Title: Candida albicans MKK2 (Mitogen-activated protein kinase kinase)

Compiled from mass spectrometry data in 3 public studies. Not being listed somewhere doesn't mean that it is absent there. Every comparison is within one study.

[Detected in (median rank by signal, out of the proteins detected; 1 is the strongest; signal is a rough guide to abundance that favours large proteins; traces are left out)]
• cultured cells: no. 1900 of 3900 (2 studies, 550 to 3200)
• bone marrow-derived macrophages (Mus musculus with Candida albicans): no. 5800 of 9300 (1 study)

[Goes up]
• Candida albicans cells | 60 min copper stress vs before copper, wild type | 1.7× (n=2)

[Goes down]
• Candida albicans SC5314 cells | Lee medium vs YNB minimal medium | 7.8× (n=4)